**Homo sapiens TACO1, Translational activator of cytochrome c oxidase 1 (entries 1 to 242 of 727)**

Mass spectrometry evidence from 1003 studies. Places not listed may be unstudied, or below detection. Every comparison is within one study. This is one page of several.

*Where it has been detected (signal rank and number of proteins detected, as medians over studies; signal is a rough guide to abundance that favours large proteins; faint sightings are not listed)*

left ventricle myocardium — #410 of 2700 (2 studies, 290 to 530)
MCF7-TR cells — #440 of 3100 (1 study)
cultured adipocytes — #630 of 6000 (1 study)
AMO-1 cells — #740 of 5300 (1 study)
NUGC-4 cells — #540 of 2300 (1 study)
PEO1 cells — #910 of 6300 (1 study)
HEK293A cells — #780 of 4400 (1 study)
HEK293T cells (Homo sapiens with Severe acute respiratory syndrome coronavirus 2) — #850 of 5200 (1 study)
left atrium — #870 of 5300 (1 study)
right ventricle myocardium — #610 of 2600 (1 study)
NUGC cells — #580 of 2200 (1 study)
right atrium — #910 of 5200 (2 studies, 870 to 950)
induced hepatocytes — #970 of 5900 (1 study)
kidney tubulointerstitium — #1100 of 6800 (1 study)
left ventricle — #950 of 5000 (5 studies, 610 to 1900)
interventricular septum — #1000 of 5400 (1 study)
mammary epithelial and breast cancer cell lines — #920 of 4300 (1 study)
KYSE-270 cells — #1300 of 8300 (1 study)
glioma stem cells — #1200 of 7000 (3 studies, 860 to 2300)
A549-ACE2 cells (Homo sapiens with Severe acute respiratory syndrome-related coronavirus) — #1100 of 5700 (1 study)
hepatocyte spheroids — #840 of 3200 (3 studies, 610 to 1200)
A549 cells (Homo sapiens with Human adenovirus C serotype 5) — #1100 of 5600 (1 study)
QBI-293 cells — #1300 of 7000 (1 study)
Huh7 xenograft tumor (Homo sapiens with Mus musculus) — #1000 of 4400 (1 study)
JHOC-5 cells — #1300 of 6900 (2 studies)
HepaRG cells — #740 of 2200 (2 studies, 650 to 840)
HMy2.C1R cells — #1400 of 7700 (1 study)
right atrial appendage — #1000 of 3900 (1 study)
A431 cells — #1500 of 7900 (3 studies, 1400 to 2100)
MD55A3 cells — #1500 of 7700 (1 study)
oral squamous cell carcinoma — #1100 of 4600 (1 study)
MCF-7 cells — #1100 of 4600 (32 studies, middle half 930 to 1400)
OV231 cells — #1500 of 7200 (1 study)
C3A cells — #1000 of 3400 (1 study)
heart left ventricle — #1300 of 5500 (3 studies, 880 to 1400)
liver spheroids — #1400 of 5900 (1 study)
CuFi-5 cells — #1100 of 3700 (1 study)
T-REx-293 cells — #1500 of 7100 (2 studies, 970 to 2100)
SW620 cells — #1500 of 6500 (5 studies, 630 to 2400)
SK-N-BE(2)-C cells — #1300 of 4700 (1 study)
soleus muscle — #1300 of 4700 (2 studies, 970 to 1500)
BT12 cells — #900 of 2400 (1 study)
HSC-6 cells — #1100 of 3200 (1 study)
intestinal epithelial cell monolayers — #1400 of 5500 (1 study)
lymphoma cell lines — #1800 of 9100 (1 study)
OMM2.5 cells — #1100 of 3400 (1 study)
A549 cells (Homo sapiens with Influenza B virus) — #1400 of 5300 (1 study)
CA1 region of hippocampus — #1400 of 5300 (1 study)
HCC1937 cells — #1200 of 4100 (1 study)
prostate cancer organoids — #1600 of 7100 (1 study)
A549-ACE2 cells — #1500 of 5700 (3 studies, 1100 to 1500)
bone marrow plasma cells — #1200 of 3900 (1 study)
H1975 cells — #1100 of 3000 (1 study)
colon cancer cells — #1500 of 6100 (1 study)
HepG2 cells — #1600 of 6200 (19 studies, middle half 1300 to 1900)
NLF cells — #1200 of 3600 (1 study)
OVCAR-3 cells — #1700 of 7300 (3 studies, 1000 to 2500)
prostate cancer cells — #1800 of 8400 (2 studies, 1600 to 2000)
colon goblet cells — #1600 of 6800 (1 study)
skeletal muscle fibers — #890 of 2000 (7 studies, 500 to 2200)
A549-ACE2 cells (Homo sapiens with Severe acute respiratory syndrome coronavirus 2) — #1500 of 5700 (3 studies, 1300 to 1500)
iPSC-derived cardiomyocytes — #1600 of 6000 (7 studies, 1100 to 2700)
bladder cancer cell lines — #1400 of 4900 (1 study)
T-ALL cells — #1700 of 7500 (1 study)
QH cells — #1200 of 3500 (1 study)
SU.86.86 cells — #1800 of 7900 (1 study)
H4 cells — #1500 of 5100 (1 study)
occipital cortex — #1300 of 3800 (1 study)
prostate tumor orthograft (Homo sapiens with Mus musculus) — #1100 of 3000 (1 study)
SaOS-2 cells — #1500 of 5400 (2 studies, 1000 to 2000)
451Lu cells — #1300 of 4000 (1 study)
enteroids — #1700 of 6300 (1 study)
BE(2)-C cells — #1500 of 5400 (2 studies, 1300 to 1800)
143B cells — #1400 of 4500 (1 study)
EA.hy926 cells — #1900 of 7900 (2 studies, 1300 to 2400)
EBC-1 cells — #1800 of 7100 (1 study)
H460 cells — #1200 of 3000 (1 study)
LGG275 astrocytoma cells — #1500 of 5300 (1 study)
HEK293 cells — #1600 of 6000 (47 studies, middle half 1200 to 2400)
SK-N-SH cells — #1200 of 3300 (1 study)
OCI-AML3 cells — #1400 of 4300 (3 studies, 960 to 2600)
TT cells — #1900 of 8100 (1 study)
NCI-H292 cells — #960 of 2000 (1 study)
SF188 cells — #1100 of 2800 (1 study)
liver — #1500 of 4800 (17 studies, middle half 1200 to 2200)
SCC-25 cells — #1200 of 3300 (1 study)
ES-2 cells — #1500 of 4800 (1 study)
MKN45 cells — #1100 of 2400 (1 study)
proximal tubular epithelial cells — #1700 of 6400 (1 study)
HPAF-II cells — #1300 of 3400 (2 studies, 780 to 1800)
PSN1 cells — #2100 of 8900 (1 study)
microglia — #1900 of 7200 (1 study)
HMC3 cells — #2000 of 8100 (2 studies, 1500 to 2500)
U-87 MG cells — #1900 of 7400 (3 studies, 1600 to 2500)
primary hepatocytes — #1600 of 4900 (3 studies, 1200 to 2700)
MDA-MB-415 cells — #1400 of 4000 (1 study)
high-grade glioma — #1500 of 4600 (1 study)
HEK293 Flp-In cells — #2000 of 8400 (1 study)
HEK293T cells — #1600 of 5500 (40 studies, middle half 1300 to 2400)
Expi293F cells — #1300 of 3400 (1 study)
SW480 cells — #1900 of 6900 (7 studies, 1400 to 3000)
kidney cortex — #1500 of 4600 (2 studies, 1200 to 1800)
muscle-tendon tissue — #1200 of 3000 (1 study)
parietal cortex — #1400 of 3700 (1 study)
Caki-1 cells — #1300 of 3400 (1 study)
kidney organoids — #1500 of 4200 (1 study)
hepatocytes — #1400 of 3500 (7 studies, 640 to 1500)
kidney — #1400 of 3900 (5 studies, 1200 to 1800)
germinal vesicle oocytes — #1800 of 6000 (1 study)
Ewing sarcoma cells — #2000 of 7300 (1 study)
pancreatic cancer cell lines — #1400 of 3500 (1 study)
Ramos cells — #1700 of 5500 (4 studies, 1000 to 2400)
293T cells — #1700 of 5400 (2 studies, 1300 to 2000)
LNCaP-abl cells — #1000 of 1900 (1 study)
RCC4 cells — #1800 of 6300 (1 study)
hTERT-BJ-5ta fibroblasts — #1100 of 2300 (1 study)
CaOV3 cells — #1600 of 5000 (1 study)
astrocytes (Homo sapiens with Human immunodeficiency virus 1 with Severe acute respiratory syndrome coronavirus 2) — #1700 of 5600 (1 study)
SK-N-BE(2) cells (Homo sapiens with Human alphaherpesvirus 3) — #1700 of 5600 (1 study)
OECM-1 cells — #1900 of 6700 (1 study)
myocardium — #1300 of 2800 (1 study)
OVCAR-8 cells — #1800 of 6000 (3 studies, 1500 to 2100)
NCI-H23 cells — #1800 of 6100 (2 studies, 1300 to 2400)
intestinal organoid monolayers (Homo sapiens with microbial community) — #1900 of 6300 (1 study)
OVSAHO cells — #1700 of 5000 (1 study)
pancreatic ductal adenocarcinoma xenograft (Homo sapiens with Mus musculus) — #1300 of 2800 (1 study)
PC-3 cells — #1900 of 6400 (9 studies, middle half 1700 to 1900)
type 1 skeletal muscle fibers — #1000 of 1900 (1 study)
heart — #1600 of 4200 (3 studies, 960 to 2100)
293T cells (Homo sapiens with Severe acute respiratory syndrome coronavirus 2) — #2100 of 7600 (1 study)
A549 cells (Homo sapiens with Influenza A virus) — #2000 of 7100 (4 studies, 1400 to 2100)
MCF10A cells — #1800 of 6000 (8 studies, middle half 1500 to 2200)
SK-N-SH cells (Homo sapiens with West Nile virus) — #1400 of 3200 (1 study)
NIH:OVCAR-3 cells — #1700 of 4900 (1 study)
1411H cells — #1100 of 2100 (1 study)
tumor pericytes — #1800 of 5600 (1 study)
OV81.2 cells — #2100 of 7200 (1 study)
SK-N-SH cells (Homo sapiens with Japanese encephalitis virus) — #1400 of 3200 (1 study)
lung adenocarcinoma cells — #2100 of 7100 (2 studies, 640 to 3500)
KCNR cells — #2300 of 8700 (1 study)
SK-HEP-1 cells — #1500 of 3600 (1 study)
IMR-32 cells — #1400 of 3200 (1 study)
N/TERT-1 keratinocytes — #2000 of 6900 (1 study)
SU-DIPGXIII cells — #1300 of 2600 (1 study)
HepAD38 cells — #1600 of 4400 (1 study)
aortic smooth muscle cells — #1800 of 5300 (1 study)
UPMM3 cells — #1400 of 3200 (1 study)
Huh7 cells (Homo sapiens with SARS coronavirus) — #2000 of 6500 (1 study)
BLM cells — #2200 of 7700 (1 study)
MAST109 cells — #2300 of 8700 (1 study)
skeletal muscle — #1200 of 2400 (10 studies, middle half 850 to 1500)
A431/CCKBR cells — #1500 of 3500 (1 study)
2-cell embryo — #1900 of 6100 (1 study)
LX-2 cells — #2100 of 7300 (2 studies, 1900 to 2400)
JJN-3 cells — #2300 of 8400 (1 study)
HaCaT cells (Homo sapiens with Human alphaherpesvirus 1) — #1900 of 5800 (1 study)
pancreatic cancer cells — #2000 of 6300 (3 studies, 1400 to 3000)
D283 Med cells — #2500 of 9600 (1 study)
LM3 cells — #1800 of 5300 (1 study)
HBEC3-KT cells — #1700 of 4600 (1 study)
MKN cells — #1200 of 2200 (1 study)
SeAx cells — #1500 of 3500 (1 study)
SK-MEL-147 cells — #2300 of 8000 (1 study)
HaCaT cells — #1900 of 5800 (5 studies, 1100 to 2800)
22Rv1 cells — #1800 of 5100 (8 studies, middle half 1200 to 2900)
HT-29 cells — #2100 of 7100 (6 studies, 1500 to 4200)
pluripotent stem cells — #1900 of 5600 (1 study)
skin fibroblasts — #1800 of 5000 (4 studies, 1600 to 2700)
BT40 cells — #1700 of 4600 (1 study)
cultured cancer cells — #2300 of 8300 (1 study)
glioblastoma stem cells — #1400 of 2900 (2 studies, 1200 to 1600)
A549 cells — #2000 of 6300 (28 studies, middle half 1600 to 2700)
granulosa cells — #1600 of 4000 (4 studies, 1400 to 3700)
SCaBER cells — #1900 of 5400 (1 study)
choroid plexus organoids — #2000 of 6300 (1 study)
transplanted colon organoids — #1800 of 4700 (1 study)
astrocytes (Homo sapiens with Severe acute respiratory syndrome coronavirus 2) — #1900 of 5600 (1 study)
Capan-2 cells — #1800 of 4900 (1 study)
HPDE cells — #1300 of 2500 (1 study)
LP-1 cells — #2300 of 8100 (1 study)
cultured breast cell line — #2200 of 6900 (1 study)
NCI-H1975 cells — #1900 of 5500 (2 studies, 1800 to 2100)
A1847 cells — #1700 of 4400 (1 study)
KMS-34 cells — #1800 of 4700 (1 study)
limbal epithelial stem cells — #1700 of 4100 (1 study)
SK-N-BE(2) cells — #2100 of 6600 (2 studies, 1700 to 2600)
type 2 skeletal muscle fibers — #1100 of 1900 (1 study)
A549 cells (Homo sapiens with Severe acute respiratory syndrome coronavirus 2) — #1700 of 4100 (4 studies, 530 to 1900)
SH-SY5Y cells — #2300 of 7500 (12 studies, middle half 2000 to 2700)
IGROV1 cells — #1900 of 5200 (1 study)
iPSC-derived cardiac cells — #2200 of 6800 (1 study)
umbilical vein endothelial cells — #2000 of 5900 (3 studies, 1900 to 2800)
adipocytes — #1600 of 3700 (2 studies, 1100 to 2100)
MIA PaCa-2 cells — #2000 of 5600 (10 studies, middle half 1600 to 2600)
UPMM2 cells — #1500 of 3000 (1 study)
BT-549 cells — #2100 of 5900 (4 studies, 1300 to 3800)
T47D cells — #1900 of 4800 (7 studies, 710 to 3200)
LNCaP cells — #2100 of 6000 (7 studies, 1100 to 2700)
colorectal cancer organoid cells — #1900 of 4700 (2 studies, 1800 to 1900)
SK-BR-3 cells — #2000 of 5600 (3 studies, 1100 to 2300)
paraganglioma — #1600 of 3500 (1 study)
H1299 cells — #2300 of 7300 (3 studies, 2200 to 3500)
HD-MB03 cells — #1800 of 4300 (2 studies, 1400 to 2200)
alveolar type 2 epithelial cells — #1400 of 2600 (1 study)
HBLAK cells — #1300 of 2400 (1 study)
LS180 cells — #2800 of 11000 (1 study)
HFF-1 cells — #2200 of 6500 (2 studies, 1700 to 2700)
SW48 cells — #1600 of 3400 (1 study)
Flp-In 293 cells — #2400 of 7700 (1 study)
PC-3 and PC-3M cells — #1400 of 2600 (1 study)
SNU-423 cells — #2200 of 6600 (1 study)
HCT116 cells — #2000 of 5300 (29 studies, middle half 1700 to 2900)
NCI-H2030 cells — #2100 of 5600 (2 studies, 1300 to 2900)
acute myeloid leukemia cells — #1800 of 4300 (1 study)
CFPAC-1 cells — #1300 of 2300 (1 study)
SK-OV-3 cells — #1800 of 4400 (4 studies, 1500 to 1900)
A-498 cells — #2100 of 5300 (2 studies, 1700 to 2400)
MFM223 and MDA-MB-231 cells — #2300 of 6900 (1 study)
entorhinal cortex — #2000 of 4800 (1 study)
frontal cortex — #1800 of 4100 (3 studies, 1200 to 2300)
HAP1 cells — #2400 of 7000 (12 studies, middle half 1600 to 2800)
OMM2.3 cells — #1600 of 3300 (1 study)
keratinocytes — #1800 of 4000 (5 studies, 1500 to 2600)
DU145 cells — #2200 of 6200 (2 studies, 2000 to 2500)
NBL-S cells — #1800 of 3900 (1 study)
HUVEC-CS cells — #2200 of 5900 (1 study)
ACHN cells — #1700 of 3400 (1 study)
medulla oblongata — #1600 of 2900 (1 study)
C-28/I2 cells — #1800 of 3800 (1 study)
PANC-1 and stellate cell co-culture — #1300 of 2200 (1 study)
bronchoalveolar lavage fluid — #2000 of 4600 (1 study)
hepatic stellate cells — #2300 of 6400 (1 study)
COR-L24 cells — #2700 of 8500 (1 study)
iPSC-derived myoblasts — #2200 of 5700 (1 study)
HT-1080 cells — #2100 of 5000 (5 studies, 1500 to 2600)
skin organoid epidermis — #2400 of 7100 (1 study)
dentate gyrus — #2000 of 4900 (1 study)
cervical squamous cell carcinoma cells — #2300 of 6300 (1 study)
Huh7 cells (Homo sapiens with Severe acute respiratory syndrome coronavirus 2) — #2200 of 5900 (2 studies, 2200 to 2300)
BT-20 cells — #2300 of 6000 (2 studies, 2200 to 2300)
skin — #1900 of 4100 (2 studies, 1400 to 2300)
diffuse intrinsic pontine glioma cells — #1800 of 3800 (1 study)